Transcription and mRNA export factor ENY2 (ENY2) in Gallus gallus

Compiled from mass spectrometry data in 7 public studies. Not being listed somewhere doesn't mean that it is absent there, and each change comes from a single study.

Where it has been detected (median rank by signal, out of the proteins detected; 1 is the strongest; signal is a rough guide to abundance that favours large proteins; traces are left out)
- chondrogenic micromass culture  rank 1600 of 5900 (1 study)
- midbrain  rank 1800 of 5800 (1 study)
- brain  rank 3100 of 6300 (1 study)
- liver  rank 3300 of 5300 (1 study)
- DT40 cells  rank 3700 of 6100 (1 study)

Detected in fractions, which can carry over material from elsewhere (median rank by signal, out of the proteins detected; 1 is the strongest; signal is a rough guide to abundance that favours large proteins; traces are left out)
- DT40 cells, chromatin  rank 980 of 4200 (1 study)

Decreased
- day 15 vs day 1 of chondrogenic culture — chondrogenic micromass cultures from chicken embryonic limb bud chondroprogenitor cells — 3.5-fold (n=3)
- day 6 vs day 1 of chondrogenic culture — chondrogenic micromass cultures from chicken embryonic limb bud chondroprogenitor cells — 5.9-fold (n=3)

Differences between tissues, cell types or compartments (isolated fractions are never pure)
- migrasomes (collagen) vs cell body — Gallus gallus embryo cells — 2.1-fold lower (n=3)
- migrasomes (trypsin) vs cell body — Gallus gallus embryo cells — 2.6-fold lower (n=2)